mor (Brahma associated protein 155 kDa) in Drosophila melanogaster

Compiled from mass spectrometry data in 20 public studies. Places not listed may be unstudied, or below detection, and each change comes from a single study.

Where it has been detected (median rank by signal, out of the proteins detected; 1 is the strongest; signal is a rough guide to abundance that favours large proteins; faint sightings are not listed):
S2R+ cells  no. 340 of 4200 (1 study)
S2 cells (Drosophila melanogaster with Cricket paralysis virus)  no. 470 of 1400 (1 study)
S2 cells  no. 480 of 1400 (1 study)
embryo  no. 580 of 1600 (1 study)
head  no. 1600 of 5300 (3 studies, 960 to 1700)
prepupa  no. 2000 of 6900 (1 study)
larva  no. 1700 of 5100 (2 studies, 1600 to 1900)
whole body  no. 2500 of 4900 (2 studies, 1600 to 3400)
testis  no. 3700 of 5700 (1 study)

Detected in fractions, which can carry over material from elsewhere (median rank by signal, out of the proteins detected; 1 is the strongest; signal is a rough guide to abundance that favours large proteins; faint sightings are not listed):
Kc167 cells, nucleus  no. 160 of 3600 (1 study)
embryo, nuclear matrix  no. 100 of 1300 (1 study)
embryo, nucleus  no. 230 of 3600 (1 study)
L2-4 cells, final pellet  no. 690 of 3300 (1 study)
S2 cells, lipid droplets  no. 820 of 4100 (1 study)
L2-4 cells, chromatin  no. 790 of 3400 (1 study)
L2-4 cells, soluble nuclear extract  no. 990 of 3800 (1 study)

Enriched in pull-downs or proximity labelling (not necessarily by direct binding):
FLAG-HA-dSetDB1 pull-down vs control pull-down, in anti-FLAG pull-downs from nuclear extracts of Drosophila melanogaster early embryos: quantified only in dSetDB1 wild-type (n=3)
catalytic-dead FLAG-HA-dSetDB1 pull-down vs control pull-down, in anti-FLAG pull-downs from nuclear extracts of Drosophila melanogaster early embryos: quantified only in dSetDB1 catalytic dead (n=3)
NTAP-Ph pull-down vs mock pull-down, in anti-protein A pull-downs from cryo-milled Drosophila melanogaster embryos: 2.4x (n=3)
cytosolic V5-TurboID vs lacZ without TurboID, in NeutrAvidin pull-downs of biotinylated proteins from fat body of Drosophila melanogaster larvae 6 h after wing imaginal disc ablation: quantified only in cytosolic V5-TurboID (n=3)
hangover-GFP anti-GFP IP vs untagged control anti-GFP IP, in nuclear extracts of Drosophila S2 cells: 3.3x (n=3)

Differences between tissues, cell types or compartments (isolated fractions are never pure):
jump muscle vs flight muscle, in Drosophila melanogaster: 1.6x lower (n=2)